Title: Caenorhabditis elegans CELE_H04M03.3 (DeHydrogenases, Short chain)

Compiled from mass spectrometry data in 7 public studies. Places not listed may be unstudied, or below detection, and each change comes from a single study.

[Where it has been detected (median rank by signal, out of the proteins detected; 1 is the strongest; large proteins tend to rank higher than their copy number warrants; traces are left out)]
whole organism  rank 1700 of 3500 (3 studies, 880 to 2300)
young adult  rank 3700 of 5400 (1 study)
whole animal  rank 4000 of 6000 (1 study)

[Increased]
day 6 vs day 0, wild type [insoluble protein aggregates from Caenorhabditis elegans]: 1.6x (n=3)
cisplatin (300 ug/ml, 6 h) vs untreated, in sek-1 mutants [1-day-old adult Caenorhabditis elegans sek-1 mutant worms]: 2x (n=4)

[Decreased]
added Hsp17 vs no added chaperone [soluble fraction of lysate from non-synchronized hsp-17 deletion Caenorhabditis elegans heated at 37 °C]: 1.5x (n=4)
added Sip1 vs no added chaperone [insoluble fraction of lysate from non-synchronized hsp-17 deletion Caenorhabditis elegans heated at 37 °C]: 2x (n=4)

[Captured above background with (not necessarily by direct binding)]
Hsp16.2 pull-down vs pre-immune serum control, at 20 °C [antiserum co-immunoprecipitations from lysate of mixed-stage Caenorhabditis elegans worms]: 3.2x (n=3)